== Arhgap1 Rho GTPase activating protein 1, Rattus norvegicus ==

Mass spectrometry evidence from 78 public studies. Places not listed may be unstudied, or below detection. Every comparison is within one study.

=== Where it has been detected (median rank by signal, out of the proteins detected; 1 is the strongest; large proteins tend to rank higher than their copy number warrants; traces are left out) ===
- Sertoli cells	no. 260 of 4400 (1 study)
- primitive heart tube	no. 360 of 7100 (1 study)
- right atrium	no. 350 of 5700 (1 study)
- left atrium	no. 350 of 5600 (1 study)
- lung	no. 410 of 7600 (2 studies, 370 to 440)
- INS-1 cells	no. 330 of 5000 (1 study)
- INS-1E cells	no. 400 of 6300 (2 studies, 360 to 430)
- cardiomyocytes	no. 400 of 4200 (2 studies, 320 to 480)
- NR8383 cells	no. 540 of 6000 (1 study)
- cardiac fibroblasts	no. 410 of 2800 (1 study)
- neurointermediate lobe of pituitary	no. 730 of 7400 (2 studies, 630 to 840)
- medial prefrontal cortex	no. 590 of 4500 (1 study)
- right ventricle	no. 670 of 5300 (1 study)
- kidney tubules	no. 750 of 5900 (1 study)
- ovary	no. 480 of 2400 (1 study)
- left ventricle	no. 740 of 5400 (1 study)
- glomerulus	no. 800 of 6200 (1 study)
- cardiomyocyte-neuron co-culture	no. 530 of 2500 (1 study)
- thymus	no. 740 of 3800 (1 study)
- cultured neuronal cells	no. 1000 of 6300 (1 study)
- kidney	no. 1100 of 7300 (3 studies, 400 to 1700)
- neocortex	no. 790 of 3300 (1 study)
- bronchoalveolar lavage fluid	no. 460 of 1100 (1 study)
- frontal cortex	no. 1100 of 5800 (2 studies, 840 to 1300)
- oligodendrocyte precursor cells	no. 880 of 3400 (1 study)
- heart primordium	no. 1300 of 7200 (1 study)
- heart left ventricle	no. 890 of 3300 (4 studies, 740 to 1200)
- hippocampus	no. 1100 of 4200 (10 studies, middle half 880 to 1100)
- atrial cardiomyocytes	no. 1100 of 4400 (1 study)
- heart	no. 1100 of 4300 (8 studies, middle half 850 to 1200)
- medial amygdala	no. 1100 of 4500 (1 study)
- RCS cells	no. 1000 of 3400 (1 study)
- nucleus accumbens	no. 1400 of 5900 (2 studies, 910 to 1800)
- PC12 cells	no. 1100 of 3700 (2 studies, 1000 to 1200)
- cortical neurons	no. 1100 of 3300 (2 studies, 830 to 1400)
- testis	no. 1500 of 5600 (1 study)
- colon	no. 890 of 1800 (1 study)
- visual cortex	no. 920 of 1900 (1 study)
- submandibular gland	no. 1500 of 4700 (1 study)
- prostate	no. 1300 of 3900 (1 study)
- cerebellum molecular layer	no. 1600 of 5100 (1 study)
- spermatocytes	no. 1500 of 4300 (1 study)
- cochlea	no. 1000 of 2000 (1 study)
- astrocytes	no. 1400 of 3700 (1 study)
- brain	no. 1400 of 3600 (4 studies, 760 to 2100)
- spermatids	no. 1700 of 4200 (1 study)
- cerebellar white matter	no. 1800 of 4900 (1 study)
- bone marrow mesenchymal stromal cells	no. 2300 of 7300 (1 study)
- liver	no. 1800 of 3700 (7 studies, 1400 to 2300)
- cerebral cortex	no. 2000 of 3900 (1 study)
- skeletal muscle	no. 2000 of 3400 (1 study)
- R28 cells	no. 2600 of 4200 (1 study)
- trigeminal ganglion	no. 3300 of 4800 (1 study)

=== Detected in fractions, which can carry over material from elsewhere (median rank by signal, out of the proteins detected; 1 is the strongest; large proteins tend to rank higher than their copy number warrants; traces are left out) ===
- INS-1E cells, cytoplasm	no. 200 of 6800 (1 study)
- brain, synaptic vesicles	no. 160 of 2300 (2 studies, 110 to 220)
- frontal cortex, synaptosomes	no. 790 of 6700 (1 study)
- hippocampus, synaptoneurosomes	no. 650 of 3800 (1 study)
- INS-1E cells, nucleus	no. 2300 of 9300 (1 study)
- INS-1E cells, membranes	no. 2700 of 9300 (1 study)

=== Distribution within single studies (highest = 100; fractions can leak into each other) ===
- right atrium 100, left atrium 100, right ventricle 42, left ventricle 38
- lung 100, kidney 40, testis 24, skeletal muscle 14
- fractions of INS-1E cells: cytoplasm 100, whole 38, nucleus 5, membranes 4

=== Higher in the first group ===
- 15 days vs day of myocardial infarction, untreated, in heart tissue of rats: 2.6× (n=3)
- 3 days of differentiation vs undifferentiated myoblasts, in membrane-enriched fraction of rat L6 myoblast cell line differentiated into myotubes: 1.3× (n=3)
- 7-day myotubes vs undifferentiated myoblasts, in membrane-enriched fraction of rat L6 myoblast cell line differentiated into myotubes: 1.5× (n=3)

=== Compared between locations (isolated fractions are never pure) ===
- synaptic vesicle fraction vs synaptosome fraction, in Rattus norvegicus brain: 4.2× higher (n=3)
- cytoplasm vs total lysate, in Rattus norvegicus INS-1E cells: 2× higher (n=3)
- membrane fraction vs total lysate, in Rattus norvegicus INS-1E cells: 13× lower (n=3)
- nucleus vs total lysate, in Rattus norvegicus INS-1E cells: 7.3× lower (n=3)
- left atrium vs left ventricle, in heart tissue of rats: 2.5× higher (n=3)
- lung vs kidney, in Rattus norvegicus: 2.3× higher (n=4)
- right atrium vs right ventricle, in heart tissue of rats: 2.2× higher (n=3)
- leg muscle vs kidney, in Rattus norvegicus: 2.7× lower (n=4)
- testis vs kidney, in Rattus norvegicus: 1.6× lower (n=4)